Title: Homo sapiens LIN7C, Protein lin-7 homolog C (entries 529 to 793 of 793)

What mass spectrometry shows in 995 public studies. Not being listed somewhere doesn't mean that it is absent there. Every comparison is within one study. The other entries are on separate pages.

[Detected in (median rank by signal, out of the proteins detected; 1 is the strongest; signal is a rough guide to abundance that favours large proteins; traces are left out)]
  1BR3-hTERT cells — no. 3400 of 7400 (1 study)
  MKL-1 cells (Homo sapiens with Merkel cell polyomavirus) — no. 2500 of 3900 (1 study)
  pericytes — no. 3200 of 6500 (1 study)
  1321N1 cells — no. 4200 of 11000 (1 study)
  dentate gyrus — no. 2800 of 4900 (1 study)
  KCNR cells — no. 3800 of 8700 (1 study)
  LS174T cells — no. 3100 of 6000 (1 study)
  cardiac organoids — no. 2900 of 5200 (2 studies, 2500 to 3400)
  organotypic epidermis — no. 3300 of 6700 (1 study)
  MAST109 cells — no. 3800 of 8700 (1 study)
  PNT1A cells — no. 3000 of 5300 (1 study)
  HUVEC — no. 3600 of 7500 (4 studies, 3100 to 3900)
  A549-ACE2 cells (Homo sapiens with Severe acute respiratory syndrome coronavirus 2) — no. 3100 of 5700 (3 studies, 1700 to 3400)
  meibomian gland carcinoma cells — no. 2500 of 3800 (1 study)
  A673 cells — no. 3200 of 5900 (2 studies, 2500 to 3900)
  fibroblasts (Homo sapiens with Murine respirovirus) — no. 3600 of 7300 (1 study)
  midbrain organoids — no. 3300 of 6300 (1 study)
  Kasumi-1 cells — no. 2800 of 4500 (3 studies, 1900 to 3400)
  HEL92.1.7 cells — no. 3200 of 5800 (1 study)
  naive T cells — no. 3100 of 5400 (1 study)
  LM3 cells — no. 3100 of 5300 (1 study)
  SK-MEL-239 cells — no. 2900 of 4700 (1 study)
  stem cell-derived cerebral organoids — no. 3200 of 5600 (1 study)
  skull bone marrow — no. 2800 of 4300 (1 study)
  myocardium — no. 3300 of 6000 (1 study)
  iPSC-derived neuronal cells — no. 3800 of 7600 (1 study)
  Mono-Mac-6 cells — no. 3400 of 6000 (1 study)
  MRC-5 cells — no. 3000 of 4700 (2 studies, 2400 to 3600)
  JeKo-1 cells — no. 3200 of 5500 (1 study)
  SKM-1 cells — no. 3400 of 6000 (1 study)
  KG-1 cells — no. 3400 of 6000 (1 study)
  NALM-6 cells — no. 4000 of 8100 (1 study)
  MM6 cells — no. 3400 of 5900 (1 study)
  HLE-B3 cells — no. 3000 of 4600 (1 study)
  memory T cells — no. 3300 of 5500 (1 study)
  HPAC cells — no. 3500 of 6100 (1 study)
  2-cell embryo — no. 3500 of 6100 (1 study)
  SD-1 cells — no. 3400 of 5700 (1 study)
  HFFF2 cells — no. 3700 of 6700 (1 study)
  SEM cells — no. 4100 of 8100 (1 study)
  ME-1 cells — no. 3500 of 5800 (1 study)
  renal proximal tubular epithelial cells — no. 4000 of 7500 (1 study)
  HFFF-TERT fibroblasts (Homo sapiens with human cytomegalovirus) — no. 3500 of 5800 (1 study)
  peripheral blood mononuclear cells — no. 3800 of 6600 (1 study)
  renal proximal tubular epithelial cells (Homo sapiens with BK polyomavirus) — no. 4000 of 7500 (1 study)
  TIG-3 cells — no. 3800 of 6700 (1 study)
  UT-7 cells — no. 3600 of 5900 (1 study)
  SK-MEL-28 cells — no. 4900 of 11000 (1 study)
  OCI-AML2 cells — no. 3400 of 5200 (2 studies, 2900 to 4000)
  A549-ACE2 cells (Homo sapiens with Severe acute respiratory syndrome-related coronavirus) — no. 3600 of 5700 (1 study)
  microglia — no. 4000 of 7200 (1 study)
  MRC-5 cells (Homo sapiens with Simian adenovirus Y25 with Severe acute respiratory syndrome coronavirus 2) — no. 3700 of 5900 (1 study)
  Mast97 cells — no. 4500 of 8700 (1 study)
  BJ-5ta cells — no. 3900 of 6400 (1 study)
  iPSC-derived endothelial cells — no. 4000 of 6700 (1 study)
  HL-60 cells — no. 3700 of 5900 (1 study)
  HMy2.C1R cells — no. 4300 of 7700 (1 study)
  vertebra bone marrow — no. 3600 of 5400 (1 study)
  PLB-985 cells — no. 3800 of 5900 (1 study)
  iPSC-derived retinal pigment epithelium — no. 4400 of 7600 (1 study)
  umbilical vein endothelial cells — no. 3900 of 5900 (3 studies, 3500 to 4100)
  D283 Med cells — no. 5000 of 9600 (1 study)
  NB4 cells — no. 3900 of 6000 (1 study)
  PL-21 cells — no. 3900 of 5700 (1 study)
  foreskin fibroblasts — no. 4400 of 7200 (1 study)
  Panc 10.05 cells — no. 3800 of 5500 (1 study)
  SIG-M5 cells — no. 3900 of 5800 (1 study)
  THP-1 cells — no. 4200 of 6500 (2 studies, 4000 to 4400)
  NCI-H929 cells — no. 4900 of 8500 (1 study)
  fibroblasts (Homo sapiens with Human betaherpesvirus 5) — no. 4400 of 6900 (1 study)
  iPSC-derived microglia — no. 4300 of 6700 (2 studies, 4100 to 4500)
  EOL-1 cells — no. 4100 of 5900 (1 study)
  CD8+ CAR-T cells — no. 4300 of 6400 (1 study)
  MOLT-4 cells — no. 4200 of 6100 (1 study)
  K029A cells — no. 4300 of 6300 (1 study)
  HFFF2 cells (Homo sapiens with Human betaherpesvirus 5) — no. 4500 of 6800 (1 study)
  MEL202 R625G-DEG cells — no. 4900 of 7900 (1 study)
  leukemic stem/progenitor cells — no. 4900 of 7800 (1 study)
  JJN-3 cells — no. 5300 of 8400 (1 study)
  HFFF-TERT fibroblasts (Homo sapiens with Human betaherpesvirus 5) — no. 5200 of 7800 (1 study)
  urothelial cells — no. 5100 of 7500 (1 study)
  urothelial cells (Homo sapiens with BK polyomavirus) — no. 5200 of 7500 (1 study)

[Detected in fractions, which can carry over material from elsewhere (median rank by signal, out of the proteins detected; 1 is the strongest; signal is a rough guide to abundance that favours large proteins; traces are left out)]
  LAPC-4 cells, extracellular vesicles — no. 280 of 5600 (1 study)
  MCF10A cells, extracellular vesicles — no. 200 of 2100 (1 study)
  iPSC-derived astrocytes, extracellular vesicles — no. 310 of 3600 (1 study)
  MDA-MB-231 cells, extracellular vesicles — no. 250 of 2100 (1 study)
  K562 cells, mitochondria insoluble fraction — no. 280 of 2700 (1 study)
  A549 cells, early endosomes (Homo sapiens with Influenza A virus) — no. 480 of 7400 (1 study)
  HEK293 cells, mitochondria — no. 330 of 3400 (5 studies, 160 to 720)
  ARPE-19 cells, early endosomes — no. 300 of 2600 (1 study)
  amniotic fluid, extracellular vesicles — no. 370 of 3400 (1 study)
  iPSC-derived astrocytes, extracellular vesicles (Homo sapiens with JC polyomavirus) — no. 400 of 3600 (1 study)
  glioma cells, extracellular vesicles — no. 220 of 980 (1 study)
  seminal plasma, extracellular vesicles — no. 350 of 2200 (1 study)
  T-47D cells, extracellular vesicles — no. 210 of 690 (1 study)
  A549 cells, late endosomes (Homo sapiens with Influenza A virus) — no. 740 of 7200 (1 study)
  IMR-5 cells, plasma membrane — no. 590 of 4500 (1 study)
  U2OS cells, mitochondrial membranes — no. 560 of 3600 (1 study)
  HEK293 cells, Sarkosyl-soluble fraction — no. 550 of 3300 (1 study)
  K562 cells, mitochondria — no. 550 of 3100 (1 study)
  LS1034 cells, culture medium — no. 750 of 5700 (1 study)
  trophectoderm stem cells, extracellular vesicles — no. 500 of 2300 (1 study)
  dental pulp stem cells, culture medium — no. 500 of 2300 (1 study)
  urine, extracellular vesicles — no. 410 of 1500 (1 study)
  HCT116 cells, membranes — no. 660 of 3800 (1 study)
  cardiac progenitor cells, extracellular vesicles — no. 390 of 1300 (1 study)
  Kelly cells, plasma membrane — no. 630 of 3400 (1 study)
  HEK293F cells, nucleus — no. 800 of 5100 (1 study)
  MDA-MB-231 cells, membranes — no. 740 of 4300 (1 study)
  glioblastoma cells, mitochondria-associated membranes — no. 990 of 7500 (1 study)
  foreskin fibroblasts, nucleus — no. 780 of 4500 (1 study)
  K562 cells, mitochondria soluble fraction — no. 560 of 2200 (1 study)
  MCF7 cells, extracellular vesicles — no. 630 of 2600 (1 study)
  Jurkat cells, extracellular vesicles — no. 800 of 4100 (2 studies, 520 to 1100)
  HIPEC cells, extracellular vesicles — no. 590 of 2200 (1 study)
  HEK293 cells, nucleoplasm — no. 770 of 3700 (2 studies, 760 to 780)
  neuroblastoma xenograft, plasma membrane — no. 830 of 4300 (1 study)
  NCCIT cells, membranes — no. 770 of 3400 (1 study)
  ARPE-19 cells, late endosomes — no. 670 of 2400 (1 study)
  SK-N-AS cells, plasma membrane — no. 940 of 4400 (1 study)
  SH-SY5Y cells, plasma membrane — no. 960 of 4600 (1 study)
  NLF cells, plasma membrane — no. 940 of 4300 (1 study)
  fibroblasts, mitochondria — no. 700 of 2300 (1 study)
  SK-N-BE(2)-C cells, plasma membrane — no. 1000 of 4900 (1 study)
  engineered vascular tissue, soluble extract — no. 1300 of 8100 (1 study)
  SH-SY5Y cells, mitochondria — no. 800 of 3000 (1 study)
  HEK293T cells, mitochondria — no. 780 of 2800 (1 study)
  iPSC-derived astrocytes, culture medium — no. 830 of 3100 (1 study)
  MDA-MB-231 cells, nucleus — no. 1000 of 4600 (1 study)
  Expi293F cells, extracellular vesicles — no. 830 of 2900 (1 study)
  vascular smooth muscle cells, extracellular vesicles — no. 980 of 3900 (1 study)
  IMR-90 cells, soluble fraction — no. 1400 of 7100 (1 study)
  retina, RIPA buffer extract — no. 1100 of 4600 (1 study)
  HEK293 cells, chromatin — no. 1200 of 4500 (1 study)
  cerebral cortex, synaptoneurosomes — no. 1400 of 5400 (1 study)
  NGP cells, plasma membrane — no. 1500 of 5500 (1 study)
  rhabdomyosarcoma cells, membranes — no. 1300 of 4500 (1 study)
  metastatic melanoma tissue, extracellular vesicles — no. 1600 of 6000 (1 study)
  HEK293T cells, microsomes — no. 1700 of 6400 (1 study)
  HEK293F cells, cytoplasm — no. 1600 of 5700 (1 study)

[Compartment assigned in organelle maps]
  plasma membrane — MRC-5 cells, HFFF2 cells, fibroblasts, U2OS cells, HCC827 cells, liver, HEK293 cells, SGBS adipocytes, iNeurons

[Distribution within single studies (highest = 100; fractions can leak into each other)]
  esophagus cancer cell lines 100, endometrium cancer cell lines 96, biliary tract cancer cell lines 82, large intestine cancer cell lines 78, down to haematopoietic and lymphoid cancer cell lines 39
  hCMEC/D3 cells plasma membrane 100, hCMEC/D3 cells crude membranes 61, HBMEC/ciB cells plasma membrane 48, HBMEC/ciB cells crude membranes 22
  cortical neurons 100, induced pluripotent stem cells 51, neural progenitor cells 22
  hepatic stellate cells 100, hepatocytes 98, liver sinusoidal endothelial cells 37
  induced pluripotent stem cells 100, embryoid bodies 95, foreskin fibroblasts 58
  SET-2 cells 100, KG-1a cells 94, OCI-AML3 cells 93, U-937 cells 69, down to THP-1 cells 26
  697 cells 100, KOPN-8 cells 92, TANOUE cells 89, COG-LL-402h cells 85, down to COG-LL-394h cells 30
  TT cells 100, KYSE-270 cells 92, SU.86.86 cells 61, COR-L24 cells 47
  fractions of trophectoderm stem cells: extracellular vesicles 100
  CAL-33 cells 100, HEK293T cells 81, SK-N-AS cells 45, Jurkat cells 29
  adipocytes 100, white adipose tissue 77, stromal vascular fraction 43
  SNU-182 cells 100, SNU-387 cells 85, PH5CH hepatocytes 84, HuH-6 cells 71, down to PLC/PRF/5 cells 18
  NCI-H1975 cells 100, A431 cells 53, SK-MEL-2 cells 49, MCF7 cells 43, down to K562 cells 29
  SW1990 cells 100, MIA PaCa-2 cells 83, HPAC cells 44, PANC-1 cells 41, down to AsPC-1 cells 27
  SNU-182 cells 100, PH5CH-LTm cells 90, SNU-387 cells 84, PH5CH cells 84, down to PLC/PRF/5 cells 18
  GIN8 cells membranes 100, GIN31 cells membranes 94, GIN28 cells membranes 51, astrocytes membranes 37
  MDA-MB-231 cells 100, BT-549 cells 47, MCF10A cells 40

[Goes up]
  22Rv1 prostate cancer cells vs benign RWPE-1 cells, both in MEM [human 22Rv1 prostate cancer cells vs human RWPE-1 benign prostate epithelial cells]: 1.6x (n=3)
  neurons vs neural progenitor cells [cortical neurons differentiated from human induced pluripotent stem cells vs neural progenitor cells differentiated from human induced pluripotent stem cells]: 3.5x (n=6)
  14 days of differentiation (PBS) vs undifferentiated [human neural stem cells differentiated in culture for 14 days vs human neural stem cells in culture]: 1.6x (n=3)
  60 days of differentiation vs undifferentiated stem cells [human neocortex-derived neuroepithelial stem cell cultures]: 1.6x (n=3)
  90 days of differentiation vs undifferentiated stem cells [human neocortex-derived neuroepithelial stem cell cultures]: 1.9x (n=3)
  120 days of differentiation vs undifferentiated stem cells [human neocortex-derived neuroepithelial stem cell cultures]: 1.7x (n=2)
  doxycycline-induced EWSR1-FLI1 knockdown vs untreated [human EW-22 Ewing sarcoma cells with doxycycline-inducible EWSR1-FLI1 shRNA]: 1.6x (n=3)
  doxycycline-induced EWSR1-FLI1 knockdown vs untreated [human EW-7 Ewing sarcoma cells with doxycycline-inducible EWSR1-FLI1 shRNA]: 1.7x (n=3)
  5 µM FRB44 vs untreated [patient-derived GNS166 glioma stem cells cultured as adherent neural stem cell cultures]: 1.7x (n=4)
  5 µM FRB56 vs untreated [patient-derived GNS166 glioma stem cells cultured as adherent neural stem cell cultures]: 1.7x (n=4)
  gefitinib-resistant HCC827/GR vs parental HCC827 [human HCC827 lung adenocarcinoma cells]: 1.8x (n=3)
  Inflachromene (5 days) vs untreated [proliferative early-passage human IMR90 lung fibroblasts]: 1.7x (n=3)
  induced hepatocytes vs iPSCs, both control [induced hepatocytes differentiated from human iPSCs in culture vs human induced pluripotent stem cells]: 1.6x (n=5)
  day 17 of differentiation vs day 0 [human induced pluripotent stem cells differentiated into keratinocytes in culture]: 1.7x (n=5)
  day 10 of neuronal differentiation vs undifferentiated iPSCs [human KOLF2.1J iPSCs differentiated into neurons in culture]: 2.2x (n=5)
  day 14 of neuronal differentiation vs undifferentiated iPSCs [human KOLF2.1J iPSCs differentiated into neurons in culture]: 3x (n=5)
  day 21 of neuronal differentiation vs undifferentiated iPSCs [human KOLF2.1J iPSCs differentiated into neurons in culture]: 3.3x (n=5)
  day 28 of neuronal differentiation vs undifferentiated iPSCs [human KOLF2.1J iPSCs differentiated into neurons in culture]: 2x (n=5)
  day 13 of differentiation vs day 0 iPSCs [human Ff-I01 iPSCs differentiated into hepatocyte-like cells in 2D culture]: 1.5x (n=3)
  day 17 of differentiation vs day 0 iPSCs [human Ff-I01 iPSCs differentiated into hepatocyte-like cells in 2D culture]: 2.1x (n=2)
  apical-out suspension culture vs Matrigel culture, both in differentiation medium for 6 days [human jejunal enteroids derived from adult stem cells]: 1.5x (n=4)
  day 15 of differentiation vs day 0, wild type [human LUHMES cells differentiated towards neurons in culture]: 1.6x (n=3)
  long-term estrogen-deprived (LTED) vs parental, both serum-starved and unstimulated [human MCF7 breast cancer cells]: 1.6x (n=3)
  MDA-MB-231 triple-negative breast cancer cells vs non-tumorigenic MCF-10A cells [human MDA-MB-231 breast cancer cells vs human MCF-10A breast epithelial cells]: 2.6x (n=9)
  formalin-fixed paraffin-embedded vs fresh frozen preservation [WHO grade I meningioma tumour tissue from patients]: 1.7x (n=8)
  day 59 duct-like organoids vs day 13 pancreatic progenitors [pancreatic cells differentiated in vitro from human embryonic stem cell line HUES8]: 1.4x (n=3)
  day 8 vs day 0 of neuronal induction, 2D culture [human ReNcell neural stem cells differentiated into neurons]: 1.3x (n=2)
  reconditioning with whole blood vs decellularized [tissue-engineered human veins]: 1.5x (n=15)

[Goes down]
  actinomycin D + nutlin-3a vs untreated [human A549 lung carcinoma cells (lysate)]: 2.5x (n=3)
  RTCB knockout vs non-targeting control, both pre-treated with interferon alpha [human A549 lung adenocarcinoma cells pre-treated with interferon alpha]: quantified only in NTC control (n=4)
  Crohn's disease affected area vs control [ascending colon biopsies from pediatric patients]: 1.6x (n=32)
  ulcerative colitis affected area vs control [ascending colon biopsies from pediatric patients]: 2.1x (n=30)
  colon tumour vs non-tumour mucosa [extracellular vesicles isolated from the interstitium of human colon tissue]: 2.3x (n=10)
  neoplastic parenchyma vs histologically healthy acinar parenchyma [microdissected parenchymal regions of pancreas from pancreatic ductal adenocarcinoma patients]: 1.5x (n=9)
  chronic heat stress 39 °C for 4 days vs 37 °C, Hsp90α knockout [human HEK293T cells]: 1.6x (n=3)
  day 11 vs day 7 of culture [human hematopoietic stem cells cultured ex vivo]: 3.1x (n=4)
  venetoclax-azacitidine resistant subline vs parental [human HL-60 acute myeloid leukemia cells]: 1.7x (n=4)
  MERS-CoV infection (24 h) vs mock [human Huh7 hepatoma cells]: 1.4x (n=3)
  Zika virus infection vs mock, in empty-vector control cells [human Huh7.5 hepatoma cells transduced with lentivirus]: 1.7x (n=4)
  day 7 vs day 0 of differentiation [human imBMEP-A immortalized bone marrow erythroid progenitor cells]: 1.8x (n=8)
  aneurysm tissue without thrombus vs control aorta [infrarenal abdominal aorta tissue from human adults]: 2.3x (n=5)
  TNFα and IL-1β stimulation (14 days) vs unstimulated [small extracellular vesicles from the supernatant of human iPSC-derived astrocytes]: 1.6x (n=5)
  iPSC-derived endothelial cells (day 21) vs undifferentiated iPSCs [human iPSC-derived endothelial cells vs human induced pluripotent stem cells]: 2.5x (n=3)
  passage 0 vs day 17 of differentiation [human induced pluripotent stem cells differentiated into keratinocytes in culture]: 2.7x (n=5)
  day 4 of differentiation vs day 0 iPSCs [human Ff-I01 iPSCs differentiated into hepatocyte-like cells in 2D culture]: 1.7x (n=2)
  day 7 of differentiation vs day 0 iPSCs [human Ff-I01 iPSCs differentiated into hepatocyte-like cells in 2D culture]: 1.5x (n=3)
  ATP6V1E1 knockdown vs non-targeting control [lysosomes isolated by Lyso-IP from human K562 CRISPRi cells (total lysosomal extract)]: 3.3x (n=3)
  co-culture with neural progenitor cells vs spheroids alone [human MCF-7 breast cancer cells FACS-sorted from 3D spheroids]: 1.5x (n=4)
  IGF1 supplementation vs none, day 7 of differentiation [primary human myotubes differentiated in culture from skeletal muscle myoblasts in serum-free medium]: 1.8x (n=4)
  IGF1 supplementation vs none, day 8 of differentiation [primary human myotubes differentiated in culture from skeletal muscle myoblasts in serum-free medium]: 1.7x (n=4)
  IGF1 supplementation vs none, day 9 of differentiation [primary human myotubes differentiated in culture from skeletal muscle myoblasts in serum-free medium]: 1.8x (n=4)
  IGF1 supplementation vs none, day 10 of differentiation [primary human myotubes differentiated in culture from skeletal muscle myoblasts in serum-free medium]: 1.6x (n=4)
  day 10 vs day 1 of differentiation, with IGF1 [primary human myotubes differentiated in culture from skeletal muscle myoblasts in serum-free medium]: 1.7x (n=4)
  neural progenitor cells vs pluripotent stem cells [neural progenitor cells differentiated from human induced pluripotent stem cells vs human induced pluripotent stem cells]: 2x (n=6)
  48 h after enzymatic dissociation vs undissociated monolayer [human induced pluripotent stem cell-derived retinal pigment epithelium monolayers]: 1.4x (n=3)
  retinoic acid (7 days) vs vehicle [human SH-SY5Y neuroblastoma cells]: 1.8x (n=3)
  7 days after wounding vs 1 day after wounding [full-thickness skin biopsies from leg wounds of healthy older adults]: 1.4x (n=14)
  PMA-differentiated M0 macrophages vs undifferentiated THP-1 monocytes [PMA-differentiated human THP-1 macrophages vs human THP-1 cells]: 1.8x (n=3)
  DON plus prostratin vs untreated [human U1 promonocytic cells latently infected with HIV-1]: 1.4x (n=3)

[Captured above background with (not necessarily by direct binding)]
  GST-Spike tail (1237-1273) pull-down vs GST alone [glutathione-Sepharose pull-downs from human 293T cell lysate]: quantified only in Full tail (n=3)
  anti-SND1 pull-down vs IgG, uninfected cells [co-immunoprecipitations from human A549-ACE2 cells]: 3.3x (n=2)
  anti-SND1 pull-down vs IgG, SARS-CoV-2 infected cells [co-immunoprecipitations from human A549-ACE2 cells]: 3.6x (n=2)
  extracellular vesicles vs conditioned medium [extracellular vesicles from primary human adipose-derived stem/stromal cells cultured in serum-free medium vs conditioned medium of primary human adipose-derived stem/stromal cells cultured in serum-free medium]: quantified only in ASC vesicles (n=3)
  RP11-433J24.5 microprotein pull-down vs FLAG control [anti-FLAG pull-downs from human cells expressing FLAG-tagged constructs]: quantified only in RP11-433J24.5 bait (n=3)
  MafB-transfected anti-MafB pull-down vs control pull-down [anti-MafB immunoprecipitates from human HEK-293 cells]: quantified only in MafB (n=3)
  MAGOH-Δ37 pull-down vs anti-FLAG control [anti-FLAG pull-downs from human HEK-293 cells]: quantified only in MAGOH-Δ37 (n=3)
  YAP1 antibody IP in parental cells vs YAP1 antibody IP in YAP1 knockout cells [endogenous immunopurifications from human HEK293A cells]: 170x (n=3)
  MCP-BEL1-VP16x2 pull-down vs unfused MCP pull-down [anti-FLAG pull-downs from human HEK293T cells expressing dCas9 and a CXCR4-targeting gRNA]: 3.3x (n=4)
  MCP-VP16x2-BEL1 pull-down vs unfused MCP pull-down [anti-FLAG pull-downs from human HEK293T cells expressing dCas9 and a CXCR4-targeting gRNA]: 2.7x (n=4)
  MCP-VIRF2-ICP4-11-MLLx3 pull-down vs unfused MCP pull-down [anti-FLAG pull-downs from human HEK293T cells expressing dCas9 and a CXCR4-targeting gRNA]: 2.8x (n=4)
  FLAG-YAP S127A pull-down vs GFP control pull-down [anti-FLAG pull-downs from human umbilical vein endothelial cells (HUVECs) transduced with adenovirus]: quantified only in YAP bait (n=3)
  anti-BOLL pull-down vs IgG control pull-down [immunoprecipitates from oocyte-like cells differentiated from human H9 embryonic stem cells with BMP4 and BOLL overexpression]: 5.9x (n=2)

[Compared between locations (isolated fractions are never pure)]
  primary adipocytes vs stromal vascular fraction [Homo sapiens]: 2.3x higher (n=7)
  density fraction 4 (endo-lysosomal-enriched EVs) vs fraction 1 (plasma membrane-enriched EVs) [extracellular vesicles isolated by density gradient from postmortem brain tissue of individuals with Alzheimer's disease]: 3x higher (n=8)
  immune-enriched vs tumor-enriched cellular neighborhood [archival FFPE triple-negative breast cancer tissue, laser-microdissected cellular neighborhoods]: 1.7x lower (n=4)
  P1 subpopulation vs unfractionated bulk sEVs [Homo sapiens cardiac progenitor cells extracellular vesicles]: 4x higher (n=4)
  P1 vs P2 subpopulation [small extracellular vesicles from human cardiac progenitor cell cultures, SEC-separated]: 6.8x higher (n=4)
  membrane/organelle fraction vs cytosol, resting cells [Homo sapiens CD4+ T cells]: 1.7x higher (n=3)
  isolated cerebral vessels vs bulk cortical tissue [cortical brain tissue of healthy adult humans]: 2.7x lower (n=4)
  nucleus vs cytoplasm in mock-infected cells [Homo sapiens cultured cells]: 4.7x higher (n=4)
  heavy EVs vs small EVs [conditioned medium of human DiFi colorectal cancer cells grown in a 3D hollow-fiber bioreactor]: 12x lower (n=4)
  non-vesicular fraction vs small EVs [conditioned medium of human DiFi colorectal cancer cells grown in a 3D hollow-fiber bioreactor]: quantified only in Small EVs (n=4)
  fibroblasts vs iPSCs [Homo sapiens]: 1.7x lower (n=3)
  foreskin fibroblasts vs H9 embryonic stem cells [Homo sapiens]: 1.4x lower (n=3)
  foreskin fibroblasts vs HS980 embryonic stem cells [Homo sapiens]: 1.6x lower (n=3)
  nuclear vs cytoplasmic fraction, mock-infected [Homo sapiens foreskin fibroblasts]: 5.6x higher (n=3)
  plasma membrane vs crude membrane in HBMEC/ciB cells [Homo sapiens HBMEC/ciB cells]: 2x higher (n=3)
  HBMEC/ciB vs hCMEC/D3 plasma membrane [Homo sapiens plasma membrane]: 2.1x lower (n=3)
  plasma membrane vs crude membrane in hCMEC/D3 cells [Homo sapiens hCMEC/D3 cells]: 1.6x higher (n=3)
  nuclear fraction vs cytoplasmic fraction [Homo sapiens HEK293F cells]: 3x higher (n=4)
  HepG2 cells vs PH5CH hepatocytes [Homo sapiens]: 2.3x lower (n=3)
  HUVECs vs iPSCs [Homo sapiens]: 2.3x lower (n=3)
  neurites vs somata, wild-type ZNF804A [Homo sapiens iPSC-derived cortical neurons]: 2.2x higher (n=5)
  30,000 g pellet vs 10,000 g pellet [extracellular vesicles from conditioned medium of human Jurkat cells]: 2.6x higher (n=3)
  100,000 g pellet vs 10,000 g pellet [extracellular vesicles from conditioned medium of human Jurkat cells]: 3.1x higher (n=3)
  liver sinusoidal endothelial cells vs hepatocytes [Homo sapiens]: 2.7x lower (n=3)
  RKO cells vs iPSCs [Homo sapiens]: 1.6x lower (n=3)
  skull vs vertebra [Homo sapiens]: 1.7x higher (n=15)
  small extracellular vesicles vs cell lysate [human SW480 colorectal cancer cells]: 11x higher (n=3)
  large extracellular vesicles vs cell lysate [human SW480 colorectal cancer cells]: 8.9x higher (n=3)
  small membrane-bound remnants vs cell lysate [human SW480 colorectal cancer cells]: 2.2x higher (n=3)
  small extracellular vesicles vs cell lysate [human SW620 colorectal cancer cells]: 8.1x higher (n=3)
  large extracellular vesicles vs cell lysate [human SW620 colorectal cancer cells]: 7.3x higher (n=3)
  small membrane-bound remnants vs cell lysate [human SW620 colorectal cancer cells]: 3x higher (n=3)
  extracellular vesicles vs whole cell lysate [Homo sapiens trophectoderm stem cells]: quantified only in EVs (n=6)
  whole adipose tissue vs stromal vascular fraction [Homo sapiens]: 1.8x higher (n=7)
  white matter vs cortex in control brain [laser-microdissected formalin-fixed post-mortem human brain tissue]: 2.5x higher (n=3)